**Polar metabolites in untreated human SEM leukemia cells**

SEM is a human B-cell acute lymphoblastic leukemia cell line. These cells were grown in RPMI-1640 with fetal bovine serum and received only vehicle. They served as the baseline for a copper-chelation experiment. Polar metabolites were extracted in cold methanol and measured by HILIC LC-MS.

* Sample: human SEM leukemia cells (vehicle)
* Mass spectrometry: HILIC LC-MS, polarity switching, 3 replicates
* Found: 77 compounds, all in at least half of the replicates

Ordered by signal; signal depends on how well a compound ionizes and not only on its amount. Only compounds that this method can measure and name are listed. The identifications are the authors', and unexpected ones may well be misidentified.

* Glutamine
* Proline
* Arginine
* 2-Hydroxyglutaric acid
* Creatine
* Asparagine
* 3-Ureidopropionic acid
* Threonine
* Malic acid
* Citric acid
* Methionine
* Tyrosine
* myo-Inositol
* ATP
* Carnitine
* Palmitic acid
* Sarcosine
* Alanine
* NAD+
* CAR 4:0
* Aspartic acid
* cis-Aconitic acid
* 2-Oxoglutaric acid
* Valine
* Betaine
* Tryptophan
* S-Adenosylmethionine
* Serine
* Adenine
* UTP
* UDP-glucuronic acid
* CAR 2:0
* Methionine sulfoxide
* ADP
* Hypotaurine
* Creatinine
* Pyridoxine
* Ornithine
* Citrulline
* Lysine
* Nicotinamide
* Glycine
* CTP
* Glycerol 3-phosphate
* GTP
* CAR 5:0
* NADH
* Argininosuccinic acid
* ADMA
* N-Acetylglutamine
* Sorbitol
* Carbamoylaspartic acid
* Hypoxanthine
* Cystathionine
* Dihydroxyacetone phosphate
* UDP
* AMP
* S-Adenosylhomocysteine
* NADPH
* Phosphocreatine
* GDP
* Acetyl-CoA
* 5'-Methylthioadenosine
* N-Acetylmethionine
* 3-Phosphoglyceric acid
* Fructose 1,6-bisphosphate
* CDP
* Glutathione disulfide
* Sedoheptulose 7-phosphate
* Phosphoenolpyruvic acid
* Succinyl-CoA
* GMP
* NADP+
* IMP
* Dihydroorotic acid
* Ribose 5-phosphate or Ribulose 5-phosphate
* UMP

Glutamine, proline and arginine rank highest, and all three are supplied by the culture medium. 2-Hydroxyglutaric acid follows closely, ahead of most central carbon intermediates. Several intermediates, including GMP, IMP, UMP and dihydroorotic acid, were not detected.